== CE 18:3 ==

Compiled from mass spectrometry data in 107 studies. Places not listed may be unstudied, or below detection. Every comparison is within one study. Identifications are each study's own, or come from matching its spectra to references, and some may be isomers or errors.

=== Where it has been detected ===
- blood plasma (Homo sapiens)  25 studies
- blood plasma (Mus musculus)  11 studies
- liver (Mus musculus)  10 studies
- blood serum (Homo sapiens)  5 studies
- feces (Homo sapiens)  5 studies
- kidney (Mus musculus)  3 studies
- blood plasma (Rattus norvegicus)  3 studies
- breast cancer cell lines (Homo sapiens)  2 studies
- kidney cancer cell lines (Homo sapiens)  2 studies
- liver cancer cell lines (Homo sapiens)  2 studies
- prostate cancer cell lines (Homo sapiens)  2 studies
- stomach cancer cell lines (Homo sapiens)  2 studies
- thyroid cancer cells (Homo sapiens)  2 studies
- urinary tract cancer cells (Homo sapiens)  2 studies
- liver (Homo sapiens)  2 studies
- feces (Mus musculus)  2 studies
- retina (Mus musculus)  2 studies
- sciatic nerve (Mus musculus)  2 studies
- cecal contents (Mus musculus)  2 studies
- blood serum (Mus musculus)  2 studies
- feces (microbial community with Homo sapiens)  2 studies
- eggs (Aedes albopictus)  1 study
- blood plasma (Bos taurus)  1 study
- uterine flush (Bos taurus)  1 study
- follicular fluid (Bos taurus)  1 study
- blood serum (Bos taurus)  1 study
- duodenum (Canis lupus familiaris)  1 study
- ileum (Canis lupus familiaris)  1 study
- blood plasma (Canis lupus familiaris)  1 study
- 17CM98 cells (Canis lupus familiaris)  1 study
- Abram cells (Canis lupus familiaris)  1 study
- Bliley cells (Canis lupus familiaris)  1 study
- C2 cells (Canis lupus familiaris)  1 study
- CML6M cells (Canis lupus familiaris)  1 study
- CMT12 cells (Canis lupus familiaris)  1 study
- CTAC cells (Canis lupus familiaris)  1 study
- D17 cells (Canis lupus familiaris)  1 study
- DH82 cells (Canis lupus familiaris)  1 study
- Gracie cells (Canis lupus familiaris)  1 study
- HMPOS cells (Canis lupus familiaris)  1 study
- Kinsey cells (Canis lupus familiaris)  1 study
- OS24 cells (Canis lupus familiaris)  1 study
- OSA8 cells (Canis lupus familiaris)  1 study
- SB cells (Canis lupus familiaris)  1 study
- Tyler1 cells (Canis lupus familiaris)  1 study
- autonomic ganglia cancer cell lines (Homo sapiens)  1 study
- biliary tract cancer cell lines (Homo sapiens)  1 study
- bone cancer cell lines (Homo sapiens)  1 study
- central nervous system cancer cell lines (Homo sapiens)  1 study
- endometrium cancer cell lines (Homo sapiens)  1 study
- haematopoietic and lymphoid cancer cell lines (Homo sapiens)  1 study
- large intestine cancer cell lines (Homo sapiens)  1 study
- lung cancer cell lines (Homo sapiens)  1 study
- esophagus cancer cell lines (Homo sapiens)  1 study
- ovary cancer cell lines (Homo sapiens)  1 study
- pancreas cancer cell lines (Homo sapiens)  1 study
- pleura cancer cell lines (Homo sapiens)  1 study
- salivary gland cancer cell lines (Homo sapiens)  1 study
- skin cancer cell lines (Homo sapiens)  1 study
- soft tissue cancer cell lines (Homo sapiens)  1 study
- upper aerodigestive tract cancer cell lines (Homo sapiens)  1 study
- HEK293 cells (Homo sapiens)  1 study
- bronchoalveolar lavage fluid (Homo sapiens)  1 study
- pancreatic cyst fluid (Homo sapiens)  1 study
- skeletal muscle (Homo sapiens)  1 study
- muscle (Homo sapiens)  1 study
- Ewing sarcoma cell lines (Homo sapiens)  1 study
- bile duct cancer cell lines (Homo sapiens)  1 study
- chondrosarcoma cell lines (Homo sapiens)  1 study
- colorectal cancer cell lines (Homo sapiens)  1 study
- endometrial cancer cell lines (Homo sapiens)  1 study
- esophageal cancer cell lines (Homo sapiens)  1 study
- glioma cells (Homo sapiens)  1 study
- NSCLC cell lines (Homo sapiens)  1 study
- small cell lung cancer cells (Homo sapiens)  1 study
- Hodgkin lymphoma cell lines (Homo sapiens)  1 study
- medulloblastoma cell lines (Homo sapiens)  1 study
- melanoma cell lines (Homo sapiens)  1 study
- mesothelioma cell lines (Homo sapiens)  1 study
- neuroblastoma cell lines (Homo sapiens)  1 study
- osteosarcoma cell lines (Homo sapiens)  1 study
- ovarian cancer cell lines (Homo sapiens)  1 study
- pancreatic cancer cell lines (Homo sapiens)  1 study
- soft tissue sarcoma cells (Homo sapiens)  1 study
- upper aerodigestive cancer cells (Homo sapiens)  1 study
- K562 cells (Homo sapiens)  1 study
- tongue (Homo sapiens)  1 study
- jejunum lumen (Homo sapiens)  1 study
- prostate (Homo sapiens)  1 study
- bone (Homo sapiens)  1 study
- adipose stem cells (Homo sapiens)  1 study
- HEK293T cells (Homo sapiens)  1 study
- thyroid (Homo sapiens)  1 study
- A375 cells (Homo sapiens)  1 study
- umbilical cord blood plasma (Homo sapiens)  1 study
- aortic valve (Homo sapiens)  1 study
- MCF-7 cells (Homo sapiens)  1 study
- T-47D cells (Homo sapiens)  1 study
- A549 cells (Homo sapiens)  1 study
- MIA PaCa-2 cells (Homo sapiens)  1 study
- blood (Homo sapiens)  1 study
- HT-1080 cells (Homo sapiens)  1 study
- C2C12 cells (Mus musculus)  1 study
- adrenal gland (Mus musculus)  1 study
- small intestine (Mus musculus)  1 study
- testis (Mus musculus)  1 study
- dorsal root ganglion (Mus musculus)  1 study
- heart (Mus musculus)  1 study
- cecum (Mus musculus)  1 study
- cecum (Mus musculus with Bacteroides thetaiotaomicron)  1 study
- bone marrow-derived macrophages (Mus musculus)  1 study
- olfactory bulb (Mus musculus)  1 study
- liver tumor (Mus musculus)  1 study
- lung airways (Mus musculus)  1 study
- ear skin (Mus musculus)  1 study
- macrophages (Mus musculus)  1 study
- blood serum (Mus musculus with Toxoplasma gondii)  1 study
- heart ventricle (Mus musculus)  1 study
- mPDAC1 cells (Mus musculus)  1 study
- pancreatic cancer cells (Mus musculus)  1 study
- CD4+ T cells (Mus musculus)  1 study
- portal vein plasma (Mus musculus)  1 study
- white adipose tissue (Myotis lucifugus)  1 study
- supraspinatus muscle (Rattus norvegicus)  1 study
- distal colon (Rattus norvegicus)  1 study
- colon (Rattus norvegicus)  1 study
- intestinal neoplasm (Rattus norvegicus)  1 study
- blood serum (Rattus norvegicus)  1 study

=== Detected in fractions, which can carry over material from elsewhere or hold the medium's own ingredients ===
- corpus luteum, lipid droplets (Bos taurus)  1 study
- blood plasma, HDL (Homo sapiens)  1 study
- SH-SY5Y cells, endolysosomes (Homo sapiens)  1 study
- blood plasma, lipoprotein fractions (Mus musculus)  1 study
- kidney cortex, mitochondria (Rattus norvegicus)  1 study

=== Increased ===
- tricuspid aortic valve tissue from female patients with fibro-calcific aortic valve disease; fibrotic vs mildly diseased section: 5.3× (n=6)
- tricuspid aortic valve tissue from female patients with fibro-calcific aortic valve disease; calcific vs mildly diseased section: 5.3× (n=6)
- tricuspid aortic valve tissue from male patients with fibro-calcific aortic valve disease; calcific vs mildly diseased section: 2.7× (n=8)
- bicuspid aortic valve tissue from female patients with fibro-calcific aortic valve disease; calcific vs mildly diseased section: 4.3× (n=4)
- bicuspid aortic valve tissue from male patients with fibro-calcific aortic valve disease; calcific vs mildly diseased section: 3.2× (n=4)
- blood plasma of adult male FVB/N mice; swim training (4 weeks) vs non-swimming: 2× (n=6)
- plasma of mice bearing WM3000 human melanoma xenografts; long-chain triglyceride ketogenic diet vs control diet: 2× (n=12)
- plasma of mice bearing WM3311 human melanoma xenografts; long-chain triglyceride ketogenic diet vs control diet: 2.6× (n=10)
- plasma of mice bearing WM3311 human melanoma xenografts; LCT-MCT ketogenic diet vs control diet: 1.9× (n=10)
- plasma of mice bearing WM47 human melanoma xenografts; long-chain triglyceride ketogenic diet vs control diet: 2.9× (n=7)
- plasma of mice bearing WM47 human melanoma xenografts; LCT-MCT ketogenic diet vs control diet: 2× (n=7)
- blood plasma of adult male F344 rats; 8 weeks of endurance treadmill training vs 8 weeks sedentary control: 1.8× (n=5)
- blood plasma of Ldlr-/- mice fed a high-fat diet enriched in trans unsaturated fatty acids; myriocin vs no myriocin, both on trans-unsaturated high-fat diet: 2.2× (n=10)
- bone marrow-derived macrophages from male C57BL/6J mice; acetylated LDL preload vs untreated: 300× (n=4)
- bone marrow-derived macrophages from male C57BL/6J mice; TLR3 ligand (48 h) vs untreated: 4.4× (n=4)
- bone marrow-derived macrophages from male C57BL/6J mice; TLR4 ligand (48 h) vs untreated: 3.7× (n=4)
- bone marrow-derived macrophages from male C57BL/6J mice; TLR3 ligand (48 h) vs no ligand, both preloaded with acetylated LDL: 1.6× (n=4)
- bone marrow-derived macrophages from male C57BL/6J mice; TLR7 ligand (48 h) vs no ligand, both preloaded with acetylated LDL: 1.7× (n=4)
- bone marrow-derived macrophages differentiated in culture from C57BL/6J mice; TLR3 ligand (24 h) vs untreated: 2.7× (n=4)
- bone marrow-derived macrophages differentiated in culture from C57BL/6J mice; TLR4 ligand (24 h) vs untreated: 2.1× (n=4)
- bone marrow-derived macrophages differentiated in culture from C57BL/6J mice; TLR7 ligand (24 h) vs untreated: 2× (n=4)
- bone marrow-derived macrophages differentiated in culture from C57BL/6J mice; TLR9 ligand (24 h) vs untreated: 1.8× (n=4); this study has 4 more such comparisons
- bone marrow-derived macrophages from C57BL/6J mice; TLR3 ligand (48 h) vs untreated: 5.9× (n=4)
- bone marrow-derived macrophages from C57BL/6J mice; TLR4 ligand (48 h) vs untreated: 2.2× (n=4)
- bone marrow-derived macrophages from C57BL/6J mice; TLR7 ligand (48 h) vs untreated: 1.8× (n=4)
- bone marrow-derived macrophages from C57BL/6J mice; TLR4 ligand (48 h) vs untreated, in MyD88 knockout: 2.2× (n=4)
- bone marrow-derived macrophages from C57BL/6J mice, wild-type; TLR3 ligand vs untreated: 2.6× (n=4)
- bone marrow-derived macrophages from C57BL/6J mice, wild-type; TLR4 ligand plus interferon-gamma vs untreated: 3.4× (n=4)
- bone marrow-derived macrophages from C57BL/6J mice, IFNAR knockout; TLR4 ligand plus interferon-gamma vs untreated, in IFNAR knockout cells: 1.9× (n=4)
- feces of infants and young children; age 6 months vs birth: 4.9× (n=40)
- liver of TgL and TgLC transgenic mice injected with tamoxifen; TgLC (tamoxifen-induced LIF) vs TgL control, both fasted: 2.3× (n=8)

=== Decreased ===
- blood plasma of mice; db/db diabetic vs db/m control: 1.9× (n=5)
- blood plasma of adult hospital patients tested for SARS-CoV-2; COVID-19 (not in ICU) vs SARS-CoV-2 negative: 1.8× (n=14)
- blood plasma of rats fed a high-fat diet vs blood plasma of rats fed a low-fat control diet; high-fat diet vs low-fat control diet, before meal: 1.5× (n=10)
- blood plasma of rats fed a high-fat diet vs blood plasma of rats fed a low-fat control diet; high-fat diet vs low-fat control diet, after meal: 1.6× (n=10)
- blood plasma of 26-week-old female mice; alkylglycerol diet vs standard chow, in dilated cardiomyopathy: 2.1× (n=7)
- blood plasma of 26-week-old female mice; alkylglycerol diet vs standard chow, in non-transgenic mice: 2.5× (n=11)
- blood plasma of 26-week-old male mice; alkylglycerol diet vs standard chow, in dilated cardiomyopathy: 2.3× (n=8)
- blood plasma of adult male FVB/NJ mice; streptozotocin-induced diabetes (16 weeks) vs non-diabetic vehicle: 1.5× (n=6)
- blood plasma of adult human donors; Alport syndrome vs healthy control: 1.8× (n=20)
- blood plasma of adult human donors; diabetic kidney disease vs healthy control: 1.7× (n=15)
- human K562 cells; 1000 nM methotrexate (24 h) vs vehicle: 1.8× (n=10)
- liver of chow-fed mice; hepatocyte-specific Fitm2 knockout vs floxed control: 2.9× (n=5)
- KrasG12D; Trp53-null mouse pancreatic ductal adenocarcinoma cells (mPDAC1) cultured in RPMI-1640; lipid-depleted vs lipid-replete serum, in RPMI: 75× (n=3)
- KrasG12D; Trp53-null mouse pancreatic ductal adenocarcinoma cells (mPDAC1) cultured in TIFM; lipid-depleted vs lipid-replete serum, in TIFM: 2.3× (n=3)
- KrasG12D; Trp53-null mouse pancreatic ductal adenocarcinoma cells (mPDAC1) cultured in TIFM supplemented with 1.149 mM arginine; lipid-depleted vs lipid-replete serum, in TIFM + arginine: 2.5× (n=3)
- human T-47D breast cancer cells; giredestrant (1 nM, 7 days) vs DMSO: 1.7× (n=4)
- ventricles of approximately 20-week-old female FVB/N mice; caPI3K transgene (homozygous) vs non-transgenic, females: 1.6× (n=12)